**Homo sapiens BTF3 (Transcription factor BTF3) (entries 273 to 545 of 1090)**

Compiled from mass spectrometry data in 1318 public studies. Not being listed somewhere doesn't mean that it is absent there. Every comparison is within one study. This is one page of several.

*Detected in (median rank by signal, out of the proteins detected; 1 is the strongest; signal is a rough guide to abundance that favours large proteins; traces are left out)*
fibroblasts (Homo sapiens with Murine respirovirus) — rank 930 of 7300 (1 study)
esophagus — rank 740 of 4600 (4 studies, 320 to 2500)
HGEK-16 gingival keratinocytes (Homo sapiens with Aggregatibacter actinomycetemcomitans) — rank 630 of 3300 (1 study)
SUP-T1 cells — rank 580 of 2700 (2 studies, 540 to 620)
HEL cells — rank 820 of 5500 (1 study)
BJ-5ta cells — rank 900 of 6400 (1 study)
tumor pericytes — rank 840 of 5600 (1 study)
KARPAS-45 cells — rank 650 of 3400 (1 study)
iPSC-derived midbrain progenitor cells — rank 920 of 6700 (1 study)
Ishikawa cells — rank 820 of 5400 (2 studies, 430 to 1200)
T cells — rank 690 of 3700 (7 studies, 250 to 1200)
monocyte-derived mature dendritic cells (Homo sapiens with Human alphaherpesvirus 1) — rank 710 of 3900 (1 study)
HPAF-II cells — rank 590 of 2700 (3 studies, 320 to 1200)
HPB-ALL cells — rank 640 of 3200 (1 study)
AsPC-1 cells — rank 720 of 4000 (3 studies, 670 to 1300)
SK-N-SH cells (Homo sapiens with Severe acute respiratory syndrome coronavirus 2) — rank 770 of 4600 (1 study)
EA.hy926 cells — rank 1000 of 7900 (2 studies, 900 to 1100)
THP-1 cells (Homo sapiens with Semliki Forest virus) — rank 800 of 4900 (1 study)
THP-1 cells (Homo sapiens with Mycobacterium marinum) — rank 630 of 3100 (1 study)
A549 cells (Homo sapiens with Influenza A virus) — rank 960 of 7100 (4 studies, 640 to 1600)
A-498 cells — rank 840 of 5300 (2 studies, 400 to 1300)
SK-N-SH cells — rank 660 of 3300 (1 study)
bone marrow mesenchymal progenitor cells — rank 680 of 3500 (1 study)
menstrual blood-derived mesenchymal stem cells — rank 410 of 1300 (1 study)
SK-N-SH cells (Homo sapiens with West Nile virus) — rank 660 of 3200 (1 study)
U-87 MG cells — rank 1000 of 7400 (3 studies, 820 to 1600)
U251 cells — rank 860 of 5400 (3 studies, 600 to 1500)
aortic endothelial cells — rank 910 of 6100 (2 studies, 550 to 1300)
NCI-H838 cells — rank 660 of 3100 (1 study)
astrocytes (Homo sapiens with Severe acute respiratory syndrome coronavirus 2) — rank 880 of 5600 (1 study)
C-28/I2 cells — rank 720 of 3800 (1 study)
cancer cell lines — rank 980 of 6900 (2 studies, 760 to 1200)
breast — rank 900 of 5900 (3 studies, 870 to 4600)
pericytes — rank 950 of 6500 (1 study)
Calu-3 cells (Homo sapiens with Severe acute respiratory syndrome coronavirus 2) — rank 1000 of 7400 (4 studies, 280 to 1400)
kidney tubular epithelial cells — rank 1100 of 9200 (1 study)
Huh7 cells (Homo sapiens with Dengue virus) — rank 510 of 1800 (1 study)
stem cell-derived cardiomyocyte aggregates — rank 760 of 4000 (1 study)
MDA-MB-231 cells — rank 770 of 4200 (37 studies, middle half 540 to 1200)
RPTEC/TERT1 cells — rank 700 of 3300 (2 studies, 560 to 840)
THP-1 cells — rank 800 of 4400 (17 studies, middle half 700 to 980)
WI-38 cells — rank 610 of 2500 (1 study)
SK-N-SH cells (Homo sapiens with Japanese encephalitis virus) — rank 680 of 3200 (1 study)
glioblastoma stem cells — rank 710 of 3400 (1 study)
pancreatic ductal adenocarcinoma xenograft (Homo sapiens with Mus musculus) — rank 640 of 2800 (1 study)
92-1 cells — rank 660 of 2900 (1 study)
786-O cells — rank 530 of 1900 (2 studies, 420 to 650)
astrocytes (Homo sapiens with Human immunodeficiency virus 1 with Severe acute respiratory syndrome coronavirus 2) — rank 910 of 5600 (1 study)
intestinal epithelial cell monolayers — rank 910 of 5500 (1 study)
fibroblasts (Homo sapiens with Human betaherpesvirus 5) — rank 1000 of 6900 (1 study)
neuroblastoma cells — rank 490 of 1600 (3 studies, 320 to 650)
fibroblasts (Homo sapiens with human cytomegalovirus) — rank 1000 of 6600 (1 study)
LNCaP cells — rank 870 of 5000 (8 studies, middle half 750 to 1300)
melanoma tumor — rank 640 of 2700 (1 study)
Caco-2 cells (Homo sapiens with Severe acute respiratory syndrome coronavirus 2) — rank 880 of 5100 (4 studies, 43 to 1200)
kidney organoids — rank 770 of 3800 (2 studies, 400 to 1100)
SK-HEP-1 cells — rank 750 of 3600 (1 study)
CuFi-5 cells — rank 760 of 3700 (1 study)
gingiva — rank 470 of 1400 (1 study)
MD55A3 cells — rank 1100 of 7700 (1 study)
mature monocyte-derived dendritic cells — rank 770 of 3800 (1 study)
conventional CD4+ T cells — rank 680 of 3000 (1 study)
MOLM-13 cells — rank 870 of 4800 (4 studies, 340 to 890)
tumor — rank 990 of 6200 (1 study)
SW480 and SW620 cells — rank 760 of 3700 (1 study)
OKF6/TERT1 cells — rank 810 of 4100 (1 study)
PSN1 cells — rank 1200 of 8900 (1 study)
induced regulatory T cells — rank 750 of 3500 (1 study)
T24 cells — rank 840 of 4400 (4 studies, 250 to 1100)
CD8+ T cell clones — rank 680 of 2800 (1 study)
MSTO-211H spheroids — rank 240 of 360 (1 study)
LM2 cells — rank 1100 of 7400 (1 study)
Calu-3 cells — rank 1100 of 7400 (2 studies, 620 to 1600)
dermal lymphatic endothelial cells — rank 870 of 4600 (1 study)
liver sinusoidal endothelial cells — rank 1100 of 6800 (1 study)
CD34+ bone marrow cells — rank 820 of 4100 (1 study)
naive pluripotent stem cells — rank 840 of 4300 (1 study)
AC16 cells (Homo sapiens with Severe acute respiratory syndrome coronavirus 2) — rank 850 of 4400 (1 study)
air-liquid interface bronchial epithelial cultures (Homo sapiens with Rhinovirus C) — rank 560 of 1900 (1 study)
CHLA-266 cells — rank 680 of 2700 (1 study)
KYSE-270 cells — rank 1200 of 8300 (1 study)
A2780 cells — rank 1000 of 6100 (4 studies, 180 to 2000)
A549-hACE2 cells — rank 1100 of 6700 (1 study)
brain endothelial cells — rank 1200 of 8500 (1 study)
T2 cells — rank 890 of 4700 (1 study)
SEM cells — rank 1200 of 8100 (1 study)
monocyte-derived mature dendritic cells (Homo sapiens with Human alphaherpesvirus 2) — rank 810 of 3900 (1 study)
bladder cancer cell lines — rank 910 of 4900 (1 study)
breast cell lines — rank 640 of 2300 (1 study)
ALL-SIL cells — rank 760 of 3300 (1 study)
MM.1S cells — rank 990 of 5600 (8 studies, middle half 420 to 1400)
H1299 cells — rank 1100 of 7300 (3 studies, 1000 to 3000)
monocyte-derived mature dendritic cells — rank 830 of 3900 (1 study)
OE19 cells — rank 760 of 3200 (1 study)
CD3+ T cells — rank 750 of 3100 (1 study)
mobilized peripheral blood CD34+ cells — rank 1200 of 8300 (1 study)
Capan-2 cells — rank 660 of 2400 (3 studies, 500 to 970)
HPAC cells — rank 660 of 2400 (3 studies, 640 to 710)
HFFF2 cells (Homo sapiens with Human betaherpesvirus 5) — rank 1100 of 6800 (1 study)
kidney endothelial cells — rank 1300 of 8500 (1 study)
memory T cells — rank 1000 of 5500 (1 study)
HCC1937 cells — rank 870 of 4100 (1 study)
retinal pigment epithelium — rank 1100 of 7100 (1 study)
SET-2 cells — rank 1100 of 5900 (1 study)
SW48 cells — rank 800 of 3400 (1 study)
umbilical vein endothelial cells — rank 880 of 4100 (6 studies, 460 to 1500)
alveolar type 2 epithelial cells — rank 700 of 2600 (1 study)
tumor interstitial fluid — rank 650 of 2200 (1 study)
articular chondrocytes — rank 1200 of 7200 (1 study)
A549 cells (Homo sapiens with Simian adenovirus Y25 with Severe acute respiratory syndrome coronavirus 2) — rank 1100 of 6400 (1 study)
enteroids — rank 1100 of 6300 (1 study)
neurons — rank 1100 of 5800 (1 study)
A549-hACE2 cells (Homo sapiens with Severe acute respiratory syndrome coronavirus 2) — rank 1100 of 6700 (1 study)
T47D cells — rank 910 of 4300 (8 studies, middle half 590 to 1200)
iPSC-derived neurons — rank 1100 of 6600 (5 studies, 110 to 3000)
EBC-1 cells — rank 980 of 5000 (2 studies, 430 to 1500)
SGBS preadipocytes — rank 710 of 2600 (1 study)
double-positive cells — rank 1100 of 5800 (1 study)
myoblasts — rank 720 of 2700 (2 studies, 550 to 890)
nasal epithelium ALI culture (Homo sapiens with Severe acute respiratory syndrome coronavirus 2) — rank 920 of 4300 (1 study)
HaCaT cells — rank 670 of 2300 (10 studies, middle half 660 to 1100)
naive T cells — rank 1000 of 5400 (1 study)
OV231 cells — rank 1200 of 7200 (1 study)
brainstem organoids — rank 770 of 3000 (1 study)
A375R cells — rank 1100 of 5600 (1 study)
SNU-C5 cells (Homo sapiens with Escherichia coli) — rank 1300 of 9100 (1 study)
pancreatic stellate cells — rank 720 of 2600 (2 studies, 480 to 960)
cervical squamous cell carcinoma cells — rank 1100 of 6300 (1 study)
HL-60 cells — rank 960 of 4600 (6 studies, 500 to 1700)
iPSC-derived cardioids — rank 960 of 4600 (1 study)
HFFF-TERT fibroblasts (Homo sapiens with Human betaherpesvirus 5) — rank 1200 of 7000 (2 studies, 680 to 1700)
KGN cells — rank 910 of 4100 (3 studies, 580 to 1400)
BJ fibroblasts — rank 710 of 2500 (1 study)
colon organoids — rank 830 of 3300 (3 studies, 620 to 1300)
CD8+ CAR-T cells — rank 1100 of 6400 (1 study)
ACH-3P cells — rank 730 of 2600 (1 study)
Huh7 cells (Homo sapiens with Severe acute respiratory syndrome coronavirus 2) — rank 1100 of 5900 (2 studies, 1000 to 1200)
CD4+ CAR-T cells — rank 1000 of 5100 (1 study)
nasal epithelium ALI culture — rank 940 of 4300 (1 study)
stem cell-derived cerebral organoids — rank 1100 of 5600 (1 study)
KM12L4a cells — rank 1100 of 5600 (1 study)
UM-UC-3 cells — rank 930 of 4100 (2 studies, 640 to 1200)
coronary artery endothelial cells — rank 910 of 3900 (4 studies, 410 to 1300)
RD cells — rank 1300 of 7700 (2 studies, 1200 to 1400)
bone marrow mesenchymal stem cells — rank 930 of 4000 (3 studies, 810 to 1100)
Huh7 cells — rank 1200 of 7000 (12 studies, middle half 810 to 1600)
osteosarcoma cells — rank 1200 of 7100 (1 study)
SNU-C5 cells — rank 1300 of 8000 (1 study)
fibroblasts — rank 1100 of 5700 (6 studies, 680 to 1700)
OE33 cells — rank 1000 of 4600 (2 studies, 780 to 1200)
peripheral blood AML blasts — rank 1100 of 5500 (1 study)
Kasumi-1 cells — rank 970 of 4200 (3 studies, 610 to 1300)
iPSC-derived retinal pigment epithelium — rank 1300 of 7600 (1 study)
lung endothelial cells — rank 1400 of 8500 (1 study)
peripheral blood leukemia cells — rank 1100 of 5600 (3 studies, 1000 to 1100)
leukemic stem/progenitor cells — rank 1300 of 7800 (1 study)
Hs 766T cells — rank 740 of 2400 (2 studies, 500 to 980)
BT-20 cells — rank 1200 of 6000 (2 studies, 650 to 1700)
mammary xenograft tumor (Homo sapiens with Mus musculus) — rank 1400 of 8100 (1 study)
organotypic epidermis — rank 1200 of 6700 (1 study)
ME-1 cells — rank 1200 of 5800 (1 study)
CD4+CCR6+ T cells — rank 1100 of 5000 (1 study)
embryoid bodies — rank 1300 of 7200 (1 study)
NB1 cells — rank 1400 of 8300 (2 studies, 1200 to 1600)
H292 cells — rank 620 of 1700 (1 study)
cultured adipocytes — rank 1200 of 6000 (1 study)
rectal cancer — rank 960 of 4000 (1 study)
acute myeloid leukemia cells — rank 1000 of 4300 (1 study)
mesenchymal stem cells — rank 1100 of 4800 (4 studies, 560 to 1400)
glioblastoma cells — rank 1200 of 6400 (5 studies, 340 to 2600)
lymphoblastoid cells — rank 930 of 3600 (2 studies, 900 to 960)
bone marrow stromal stem cells — rank 940 of 3700 (1 study)
NB4 cells — rank 1100 of 4900 (2 studies, 580 to 1600)
SW1990 cells — rank 1300 of 7000 (1 study)
teratoma — rank 910 of 3400 (1 study)
PEO1 cells — rank 1200 of 6300 (1 study)
SK-OV-3 cells — rank 920 of 3400 (6 studies, 61 to 2700)
PC-3 cells — rank 1300 of 6400 (9 studies, middle half 860 to 1400)
regulatory T cells — rank 880 of 3100 (1 study)
22Rv1 cells — rank 1100 of 5100 (9 studies, middle half 710 to 1500)
intestine — rank 740 of 2200 (1 study)
HFF-1 cells (Homo sapiens with Human betaherpesvirus 5) — rank 1100 of 5100 (1 study)
2102Ep cells — rank 900 of 3200 (1 study)
BT12 cells — rank 780 of 2400 (1 study)
oral squamous cell carcinoma tissue — rank 660 of 1700 (1 study)
pancreatic neuroendocrine neoplasm — rank 1300 of 7000 (1 study)
skin fibroblasts — rank 1000 of 4100 (8 studies, middle half 620 to 1200)
epidermis of skin equivalent — rank 980 of 3700 (1 study)
C3A cells — rank 950 of 3400 (1 study)
SNU-387 cells — rank 1300 of 6300 (2 studies, 1200 to 1400)
GAMG cells — rank 1400 of 7000 (2 studies, 770 to 2000)
BT-474 cells — rank 1200 of 5800 (4 studies, 1100 to 1800)
glioma stem cells — rank 1400 of 7000 (3 studies, 270 to 1700)
mature monocyte-derived dendritic cells (Homo sapiens with human herpesvirus 2) — rank 1000 of 3800 (1 study)
iPSC-derived astrocytes (Homo sapiens with JC polyomavirus) — rank 1400 of 7600 (1 study)
iPSC-derived neuronal cells — rank 1400 of 7600 (1 study)
blood outgrowth endothelial cells — rank 1500 of 8300 (1 study)
dermal microvascular endothelial cells — rank 1300 of 6700 (2 studies, 790 to 1900)
myoblasts (Homo sapiens with Zika virus) — rank 950 of 3300 (1 study)
THP-1 macrophages — rank 1000 of 4000 (10 studies, middle half 590 to 1400)
pancreatic ductal adenocarcinoma cells — rank 630 of 1400 (1 study)
NUGC-4 cells — rank 800 of 2300 (1 study)
cardiac fibroblasts — rank 940 of 3200 (2 studies, 710 to 1200)
SNU-475 cells — rank 530 of 1000 (1 study)
stem cell-derived islets — rank 1100 of 4700 (1 study)
tumor-associated macrophages — rank 1100 of 4700 (2 studies, 1100 to 1200)
endometrium — rank 1100 of 4000 (1 study)
diffuse intrinsic pontine glioma cells — rank 870 of 2600 (1 study)
liver endothelial cells — rank 1600 of 8400 (1 study)
MNT-1 cells — rank 1300 of 5800 (2 studies, 1200 to 1400)
meibomian gland carcinoma cells — rank 1000 of 3800 (1 study)
endothelial colony forming cells — rank 1600 of 8300 (1 study)
MEL202 R625G-DEG cells — rank 1500 of 7900 (1 study)
HepaRG cells — rank 810 of 2200 (2 studies, 520 to 1100)
urinary bladder — rank 1200 of 4600 (1 study)
lentoid bodies — rank 1600 of 8700 (1 study)
thymus — rank 960 of 3100 (1 study)
451Lu cells — rank 1100 of 4000 (1 study)
cholangiocytes — rank 1500 of 7500 (1 study)
CFPAC-1 cells — rank 820 of 2200 (2 studies, 770 to 860)
HepG2 cells — rank 1400 of 6000 (20 studies, middle half 840 to 1700)
CD4+ T cells — rank 1300 of 5200 (4 studies, 690 to 4900)
melanoma — rank 1500 of 7300 (3 studies, 1000 to 4300)
colorectal cancer organoids — rank 1200 of 4600 (2 studies, 600 to 1800)
hepatocytes — rank 1100 of 4100 (7 studies, 750 to 2700)
OECM-1 cells — rank 1500 of 6700 (1 study)
cytotrophoblast progenitor cells — rank 970 of 2900 (1 study)
breast tumor — rank 1200 of 4600 (5 studies, 770 to 2900)
pancreatic duct-like organoids — rank 1300 of 5200 (2 studies, 1200 to 1400)
cardiac endothelial cells — rank 1700 of 8400 (1 study)
BE(2)-C cells — rank 1300 of 5400 (2 studies, 860 to 1800)
hCMEC/D3 cells — rank 1300 of 5500 (2 studies, 820 to 1900)
Hs 578T cells — rank 1400 of 5600 (2 studies, 1200 to 1500)
iPSC-derived cardiomyocytes — rank 1200 of 4600 (8 studies, middle half 1100 to 1300)
cartilage chondrocytes — rank 1000 of 3100 (1 study)
K029A cells — rank 1500 of 6600 (1 study)
RPMI-8226 cells — rank 1300 of 4900 (3 studies, 880 to 1600)
foreskin fibroblasts — rank 1000 of 3000 (3 studies, 760 to 1800)
AGS cells — rank 1300 of 5300 (3 studies, 930 to 1500)
HK-2 cells (Homo sapiens with Severe acute respiratory syndrome coronavirus 2) — rank 1200 of 4300 (1 study)
cancer-associated fibroblasts — rank 1500 of 6700 (2 studies, 970 to 2000)
podocytes — rank 950 of 2700 (2 studies, 740 to 1200)
MCF7 and T47D cells — rank 1600 of 7400 (1 study)
RT-112 cells — rank 940 of 2600 (2 studies, 300 to 1600)
tonsil — rank 1100 of 3600 (2 studies, 360 to 1900)
frontal lobe — rank 1000 of 3000 (1 study)
HFFF2 cells — rank 1500 of 6700 (1 study)
PC-3 and PC-3M cells — rank 950 of 2600 (1 study)
bile duct — rank 1300 of 4600 (1 study)
ARPE-19 cells — rank 1500 of 6600 (2 studies, 1300 to 1800)
dermal fibroblasts — rank 1400 of 5300 (10 studies, middle half 1000 to 1800)
LN-229 cells — rank 1000 of 2900 (1 study)
TEX cells — rank 1500 of 6800 (1 study)
monocytes — rank 1000 of 3100 (2 studies, 560 to 1500)
Expi293F cells — rank 1100 of 3400 (1 study)
mesangial cells — rank 1600 of 6800 (1 study)
HCCLM3 cells — rank 1500 of 5800 (1 study)
esophageal epithelium — rank 950 of 2500 (1 study)
Tig120 fibroblasts — rank 1100 of 3500 (1 study)
bone marrow — rank 1200 of 3800 (2 studies, 580 to 1800)
oral squamous cell carcinoma — rank 1300 of 4600 (1 study)
synovial fibroblasts — rank 1200 of 4100 (2 studies, 140 to 2300)
head and neck squamous cell carcinoma tumor — rank 1800 of 9200 (1 study)
QH cells — rank 1100 of 3500 (1 study)
brain microvascular endothelial cells — rank 1400 of 4900 (5 studies, 950 to 1500)
Huh7 cells (Homo sapiens with SARS coronavirus) — rank 1600 of 6500 (1 study)
KMS-34 cells — rank 1300 of 4700 (1 study)
PL45 cells — rank 980 of 2500 (1 study)
HepAD38 cells — rank 1300 of 4400 (1 study)
coronary artery smooth muscle cells — rank 1200 of 3600 (2 studies, 1100 to 1300)
trophoblast stem cells — rank 1400 of 5200 (2 studies, 940 to 1900)
high-grade glioma — rank 1300 of 4600 (1 study)
DKFZ-BT66 cells — rank 1500 of 5700 (1 study)